# Bos taurus ASH2 like, histone lysine methyltransferase complex subunit (ASH2L) [E1BEP4]

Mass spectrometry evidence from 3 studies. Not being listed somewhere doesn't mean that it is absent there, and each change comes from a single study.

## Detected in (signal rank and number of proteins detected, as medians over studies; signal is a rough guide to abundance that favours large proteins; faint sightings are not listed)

* myoblasts [rank 2800 of 4800 (1 study)]
* testis [rank 2900 of 4400 (1 study)]

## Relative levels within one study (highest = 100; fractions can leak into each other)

* endometrium decellularized extracellular matrix 100, ovarian medulla decellularized extracellular matrix 55, oviduct decellularized extracellular matrix 53, ovarian cortex decellularized extracellular matrix 48

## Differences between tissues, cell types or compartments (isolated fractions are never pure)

* Bos taurus decellularized extracellular matrix; endometrium vs oviduct: 1.7-fold higher (n=10)